## Ttll11 Tubulin polyglutamylase TTLL11, Mus musculus [A4Q9F4]

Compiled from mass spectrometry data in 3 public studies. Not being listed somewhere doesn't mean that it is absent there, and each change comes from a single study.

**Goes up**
• 4 weeks vs 1 week of age — brain of C57BL/6J mice — 2.2× (n=9)
• 4 weeks vs 1 week of age — kidney of C57BL/6J mice — 2.8× (n=10)
• cold (5 °C) vs thermoneutral (30 °C), 3 weeks — liver of male C57BL/6J mice — 2.1× (n=8)

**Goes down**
• NMDA-induced chemical LTD vs untreated — primary cortical neurons cultured from E16.5 C57BL/6 mouse embryos — 1.4× (n=4)